# PIGT, GPI-anchor transamidase component PIGT, Homo sapiens [Q969N2] (entries 1 to 222 of 666)

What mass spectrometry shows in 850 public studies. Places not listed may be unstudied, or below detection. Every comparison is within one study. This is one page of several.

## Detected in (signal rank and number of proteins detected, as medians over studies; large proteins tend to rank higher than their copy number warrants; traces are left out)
  SaOS-2 cells | rank 770 of 7000 (1 study)
  Flp-In T-REx 293 cells | rank 1100 of 8300 (1 study)
  Huh7 cells (Homo sapiens with MERS coronavirus) | rank 1000 of 6900 (1 study)
  Merkel cell carcinoma xenograft tumor (Homo sapiens with Mus musculus) | rank 1300 of 11000 (1 study)
  fibroblasts (Homo sapiens with Human betaherpesvirus 5) | rank 1000 of 6900 (1 study)
  proximal tubular epithelial cells | rank 1000 of 6400 (1 study)
  patient-derived tumoroids | rank 1100 of 6600 (1 study)
  Huh7 cells (Homo sapiens with Severe acute respiratory syndrome coronavirus 2) | rank 1200 of 7600 (1 study)
  OV231 cells | rank 1200 of 7200 (1 study)
  NCI-H660 cells | rank 1400 of 9500 (1 study)
  cultured adipocytes | rank 1100 of 6000 (1 study)
  bladder cancer cell lines | rank 990 of 4900 (1 study)
  glioma stem cells | rank 1200 of 7000 (3 studies, 630 to 2300)
  valve interstitial cells | rank 1300 of 7600 (1 study)
  vertebra bone marrow | rank 1100 of 5400 (1 study)
  prostate tumor orthograft (Homo sapiens with Mus musculus) | rank 840 of 3000 (1 study)
  Hs 578T cells | rank 1200 of 5800 (1 study)
  iPSC-derived dopaminergic neurons | rank 1500 of 8800 (1 study)
  HSMM-C3 cells | rank 1000 of 4100 (1 study)
  TT cells | rank 1500 of 8100 (1 study)
  Calu-3 cells | rank 1400 of 7400 (2 studies, 670 to 2100)
  Calu-3 cells (Homo sapiens with Severe acute respiratory syndrome coronavirus 2) | rank 1400 of 7400 (4 studies, 930 to 2100)
  Huh7 cells (Homo sapiens with SARS coronavirus) | rank 1300 of 6500 (1 study)
  cervical squamous cell carcinoma cells | rank 1300 of 6300 (1 study)
  RH36 cells | rank 1100 of 4300 (1 study)
  OE33 cells | rank 1300 of 5500 (1 study)
  293T cells | rank 1500 of 7600 (1 study)
  OECM-1 cells | rank 1400 of 6700 (1 study)
  LX-2 cells | rank 1500 of 7300 (2 studies, 1000 to 2000)
  293T cells (Homo sapiens with Severe acute respiratory syndrome coronavirus 2) | rank 1500 of 7600 (1 study)
  bile duct | rank 1200 of 4600 (1 study)
  HLE-B3 cells | rank 1200 of 4600 (1 study)
  LS180 cells | rank 1900 of 11000 (1 study)
  GAMG cells | rank 1500 of 7000 (2 studies, 1400 to 1700)
  Huh7 cells | rank 1600 of 7300 (10 studies, middle half 1200 to 2700)
  HMy2.C1R cells | rank 1700 of 7700 (1 study)
  HBLAK cells | rank 930 of 2400 (1 study)
  hepatic stellate cells | rank 1500 of 6400 (1 study)
  cultured cancer cells | rank 1700 of 8300 (1 study)
  D283 Med cells | rank 1900 of 9600 (1 study)
  Ishikawa cells | rank 1400 of 5400 (2 studies, 1000 to 1800)
  bronchoalveolar lavage fluid | rank 1300 of 4600 (1 study)
  hESC-derived organoids | rank 1600 of 7200 (1 study)
  BT-20 cells | rank 1500 of 6000 (2 studies)
  LP-1 cells | rank 1800 of 8100 (1 study)
  SNU-423 cells | rank 1600 of 6600 (1 study)
  iPSC-derived cardioids | rank 1400 of 4600 (1 study)
  jejunal enteroids | rank 1600 of 6700 (1 study)
  VM-Cub-1 cells | rank 980 of 2400 (1 study)
  astrocytes (Homo sapiens with Severe acute respiratory syndrome coronavirus 2) | rank 1500 of 5600 (1 study)
  lentoid bodies | rank 1900 of 8700 (1 study)
  OMM2.3 cells | rank 1200 of 3300 (1 study)
  prostate cancer organoids | rank 1700 of 7100 (1 study)
  temporal artery | rank 1300 of 4200 (1 study)
  iPSC-derived endothelial cells | rank 1700 of 6700 (1 study)
  astrocytes (Homo sapiens with Human immunodeficiency virus 1 with Severe acute respiratory syndrome coronavirus 2) | rank 1500 of 5600 (1 study)
  HFE145 cells | rank 1000 of 2400 (1 study)
  MDA-MB-468 cells | rank 1700 of 6700 (3 studies, 1500 to 2400)
  HL-60 cells | rank 1400 of 4800 (4 studies, 1100 to 1800)
  SU.86.86 cells | rank 1800 of 7900 (1 study)
  N/TERT-1 keratinocytes | rank 1700 of 6900 (1 study)
  liver sinusoidal endothelial cells | rank 1700 of 6800 (1 study)
  JJN-3 cells | rank 1900 of 8400 (1 study)
  OVCAR-3 cells | rank 2000 of 8700 (2 studies, 1000 to 2900)
  pelvis | rank 1600 of 5400 (1 study)
  RD cells | rank 1800 of 7700 (2 studies, 1200 to 2500)
  BT-549 cells | rank 1800 of 7200 (2 studies, 1600 to 2000)
  SK-MEL-147 cells | rank 1900 of 8000 (1 study)
  KYSE-270 cells | rank 1900 of 8300 (1 study)
  iPSC-derived neural cells | rank 1900 of 8300 (1 study)
  3D bone model | rank 1200 of 3300 (1 study)
  astrocytes | rank 1500 of 4800 (2 studies, 1300 to 1600)
  LN-229 cells | rank 1200 of 2900 (1 study)
  A549 cells (Homo sapiens with Human adenovirus C serotype 5) | rank 1600 of 5600 (1 study)
  bone marrow stromal stem cells | rank 1300 of 3700 (1 study)
  placenta barrier model | rank 1800 of 7000 (1 study)
  urothelial tumoroids | rank 1300 of 3800 (1 study)
  pericytes | rank 1800 of 6500 (1 study)
  DAOY cells | rank 1700 of 5900 (2 studies, 1500 to 1900)
  pelvis bone marrow | rank 1600 of 5500 (1 study)
  head and neck squamous cell carcinoma tumor | rank 2100 of 9200 (1 study)
  1321N1 cells | rank 2300 of 11000 (1 study)
  HFF-1 cells (Homo sapiens with Human betaherpesvirus 5) | rank 1600 of 5100 (1 study)
  kidney organoids | rank 1500 of 4200 (1 study)
  giant cell tumor of bone cells | rank 1900 of 7000 (1 study)
  SW1710 cells | rank 1100 of 2500 (1 study)
  NCH82 cells | rank 1100 of 2600 (1 study)
  A673 cells | rank 1700 of 5900 (2 studies, 1600 to 1900)
  skull | rank 1500 of 4200 (2 studies, 1000 to 1900)
  osteoblasts | rank 1900 of 7100 (1 study)
  ME-1 cells | rank 1700 of 5800 (1 study)
  Caco-2 cells | rank 1500 of 4500 (5 studies, 1100 to 1800)
  LS174T cells | rank 1800 of 6000 (1 study)
  NUGC-4 cells | rank 1100 of 2300 (1 study)
  LGG275 astrocytoma cells | rank 1700 of 5300 (1 study)
  HMC3 cells | rank 2100 of 8100 (2 studies, 1600 to 2600)
  U-87 MG cells | rank 2000 of 7400 (3 studies, 430 to 3600)
  SK-MEL-28 cells | rank 2000 of 7000 (2 studies, 1200 to 2800)
  PNT1A cells | rank 1700 of 5300 (1 study)
  U1 cells (Homo sapiens with Human immunodeficiency virus 1) | rank 1900 of 6400 (1 study)
  neuroepithelial stem cells | rank 1400 of 3200 (1 study)
  MDA-MB-435 cells | rank 1100 of 2000 (1 study)
  blood outgrowth endothelial cells | rank 2200 of 8300 (1 study)
  gastric cancer cell lines | rank 2100 of 7500 (1 study)
  SUM159PT cells | rank 1800 of 5600 (5 studies, 1200 to 3800)
  peripheral blood leukocytes | rank 1600 of 4100 (1 study)
  HT-29 cells | rank 2100 of 7500 (5 studies, 780 to 4300)
  MKN45 cells | rank 1200 of 2400 (1 study)
  A431 cells | rank 2200 of 7900 (3 studies, 2000 to 2300)
  iPSC-derived astrocytes | rank 2000 of 6800 (4 studies, 1000 to 3600)
  COR-L24 cells | rank 2300 of 8500 (1 study)
  H441 cells | rank 2100 of 7600 (3 studies, 1500 to 2400)
  neural stem cells | rank 2300 of 8400 (2 studies, 2100 to 2400)
  A-498 cells | rank 2100 of 7400 (1 study)
  urothelial tumor cells | rank 1500 of 3700 (1 study)
  NCI-H1568 cells | rank 2100 of 7200 (1 study)
  T47D cells | rank 1700 of 4700 (6 studies, 1300 to 2400)
  differentiated neurons | rank 1400 of 3200 (1 study)
  subcutaneous adipose tissue | rank 1600 of 3900 (1 study)
  breast cell lines | rank 1200 of 2300 (1 study)
  OPM-2 cells | rank 2300 of 8100 (1 study)
  pleura | rank 1900 of 5500 (1 study)
  SK-MEL-2 cells | rank 2100 of 6600 (1 study)
  PLB-985 cells | rank 2000 of 5900 (1 study)
  leukemic stem/progenitor cells | rank 2300 of 7800 (1 study)
  BxPC-3 cells | rank 1500 of 3400 (2 studies)
  brain organoids (Homo sapiens with Oropouche virus) | rank 1900 of 5200 (1 study)
  prostate cancer cells | rank 2400 of 8400 (2 studies, 1600 to 3100)
  HFFF2 cells | rank 2100 of 6700 (1 study)
  colorectal cancer organoids | rank 2000 of 6300 (2 studies, 1800 to 2300)
  bone marrow mesenchymal stem cells | rank 1900 of 5500 (2 studies, 1600 to 2200)
  K562 cells | rank 2100 of 6600 (14 studies, middle half 1800 to 3000)
  midbrain organoids | rank 2100 of 6300 (1 study)
  NCI-H929 cells | rank 2400 of 8500 (1 study)
  NB1 cells | rank 2400 of 8300 (2 studies, 2300 to 2500)
  CD8+ CAR-T cells | rank 2100 of 6400 (1 study)
  HaCaT cells | rank 2500 of 9000 (2 studies, 2200 to 2700)
  BLM cells | rank 2300 of 7700 (1 study)
  Hep3B2.1-7 cells | rank 2100 of 6600 (1 study)
  iPSC-derived astrocytes (Homo sapiens with JC polyomavirus) | rank 2300 of 7600 (1 study)
  Caco-2 cells (Homo sapiens with Severe acute respiratory syndrome coronavirus 2) | rank 1900 of 5100 (4 studies, 1100 to 3000)
  SK-BR-3 cells | rank 2000 of 5600 (3 studies, 1400 to 3400)
  BT-474 cells | rank 2300 of 7700 (2 studies, 1700 to 2900)
  HFFF2 cells (Homo sapiens with Human betaherpesvirus 5) | rank 2200 of 6800 (1 study)
  RT-112 cells | rank 1300 of 2600 (1 study)
  LPS141 cells | rank 2100 of 6600 (1 study)
  SW1990 cells | rank 2200 of 7000 (1 study)
  cancer cell lines | rank 2200 of 6600 (1 study)
  fibroblasts | rank 2200 of 7000 (4 studies, 1400 to 3800)
  acute myeloid leukemia cells | rank 1700 of 4300 (1 study)
  HFF-1 cells | rank 2300 of 7200 (2 studies, 1800 to 2700)
  nasal mucosa | rank 1700 of 4000 (1 study)
  kidney endothelial cells | rank 2500 of 8500 (1 study)
  pancreatic duct-like organoids | rank 1900 of 5200 (2 studies, 1100 to 2700)
  iPSC-derived midbrain dopaminergic neurons | rank 2200 of 6800 (2 studies)
  sputum | rank 1400 of 2600 (1 study)
  mesangial cells | rank 2200 of 6800 (1 study)
  HCC1937 cells | rank 1700 of 4100 (1 study)
  ML-2 cells | rank 2100 of 5800 (1 study)
  U251 cells | rank 2000 of 5400 (3 studies, 1600 to 2100)
  limbal epithelial stem cells | rank 1700 of 4100 (1 study)
  NCI-H1975 cells | rank 2400 of 7900 (1 study)
  RCC4 cells | rank 2200 of 6300 (1 study)
  LS1034 cells | rank 2400 of 7900 (1 study)
  SW1463 cells | rank 2600 of 8600 (1 study)
  AML blasts | rank 2100 of 5800 (2 studies, 2000 to 2200)
  vertebra | rank 2100 of 5700 (1 study)
  oocytes | rank 1200 of 1900 (1 study)
  Kasumi-1 cells | rank 2000 of 5200 (2 studies, 1800 to 2200)
  osteosarcoma cells | rank 2300 of 7100 (1 study)
  MO3.13 cells | rank 1400 of 2600 (2 studies, 960 to 1900)
  aortic endothelial cells | rank 2200 of 6100 (2 studies, 1600 to 2700)
  AC16 cells | rank 2200 of 6500 (2 studies, 1200 to 3200)
  NCI-H2030 cells | rank 2100 of 5600 (2 studies, 1600 to 2600)
  TEX cells | rank 2300 of 6800 (1 study)
  heart left ventricle | rank 2300 of 6800 (2 studies)
  iPSC-derived neurons | rank 2300 of 6900 (5 studies, 1500 to 3400)
  HepG2 cells | rank 2200 of 6200 (19 studies, middle half 1500 to 2700)
  peripheral blood leukemia cells | rank 2100 of 5600 (3 studies, 1700 to 2500)
  MEL202 R625G-DEG cells | rank 2500 of 7900 (1 study)
  BEAS-2B cells | rank 2000 of 5100 (2 studies, 1300 to 2700)
  brain endothelial cells | rank 2600 of 8500 (1 study)
  A549 cells (Homo sapiens with Influenza B virus) | rank 2100 of 5300 (1 study)
  intestinal epithelial cell monolayers | rank 2100 of 5500 (1 study)
  TIG-3 cells | rank 2300 of 6700 (1 study)
  neurons | rank 2200 of 5800 (1 study)
  lung endothelial cells | rank 2600 of 8500 (1 study)
  tumor pericytes | rank 2100 of 5600 (1 study)
  liver endothelial cells | rank 2600 of 8400 (1 study)
  U2OS cells | rank 2200 of 5900 (16 studies, middle half 1700 to 2500)
  EA.hy926 cells | rank 2500 of 7900 (2 studies, 2400 to 2600)
  blood neutrophils | rank 1800 of 3800 (5 studies, 1400 to 2200)
  MCF-7 cells | rank 2300 of 6500 (18 studies, middle half 2100 to 2900)
  granulosa cells | rank 1900 of 4600 (3 studies, 1900 to 2200)
  double-positive cells | rank 2200 of 5800 (1 study)
  pericytes (Homo sapiens with Human immunodeficiency virus 1 with Severe acute respiratory syndrome coronavirus 2) | rank 2300 of 6500 (1 study)
  pericytes (Homo sapiens with Severe acute respiratory syndrome coronavirus 2) | rank 2300 of 6500 (1 study)
  WM239A cells | rank 2500 of 7200 (1 study)
  PEO1 cells | rank 2300 of 6300 (1 study)
  induced pluripotent stem cells | rank 2600 of 7800 (14 studies, middle half 2300 to 3100)
  UPMM3 cells | rank 1700 of 3200 (1 study)
  A549 cells (Homo sapiens with Influenza A virus) | rank 2500 of 7100 (4 studies, 1800 to 3100)
  monocytes | rank 1600 of 2800 (1 study)
  RPMI-8226 cells | rank 2300 of 6200 (2 studies, 2200 to 2400)
  SNU-387 cells | rank 2300 of 6300 (2 studies, 2000 to 2600)
  induced neurons | rank 2600 of 7600 (3 studies, 1600 to 3200)
  IMR-90 cells | rank 2600 of 7500 (1 study)
  Mono-Mac-6 cells | rank 2300 of 6000 (1 study)
  THP-1 cells | rank 2100 of 5100 (15 studies, middle half 1900 to 2400)
  HUVEC | rank 2400 of 6500 (5 studies, 2000 to 2700)
  mobilized peripheral blood CD34+ cells | rank 2700 of 8300 (1 study)
  cardiac endothelial cells | rank 2700 of 8400 (1 study)
  U937 cells | rank 2300 of 5800 (5 studies, 1500 to 2500)
  iPSC-derived cardiomyocytes | rank 2400 of 6500 (3 studies, 2300 to 3500)
  A549-hACE2 cells | rank 2400 of 6700 (1 study)
  H1299 cells | rank 2600 of 7500 (2 studies, 1600 to 3600)
  Huh7 cells (Homo sapiens with Dengue virus) | rank 1300 of 1800 (1 study)
  CD4+ T cells | rank 2600 of 7700 (2 studies, 1400 to 3900)
  intestinal organoid monolayers (Homo sapiens with microbial community) | rank 2400 of 6300 (1 study)
  iPSC-derived cardiac cells | rank 2500 of 6800 (1 study)
  mammary xenograft tumor (Homo sapiens with Mus musculus) | rank 2700 of 8100 (1 study)
  MCF10A cells | rank 2500 of 6800 (6 studies, 2100 to 4100)